Title: XP_005674066.1 (translocon-associated protein subunit delta isoform X2) in Sus scrofa

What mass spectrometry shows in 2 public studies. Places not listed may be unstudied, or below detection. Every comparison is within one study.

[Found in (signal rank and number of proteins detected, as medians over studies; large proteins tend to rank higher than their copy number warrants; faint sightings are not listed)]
maxillary alveolar bone: no. 190 of 430 (1 study)
mandibular alveolar bone: no. 200 of 400 (1 study)
muscle satellite cells: no. 1100 of 2700 (1 study)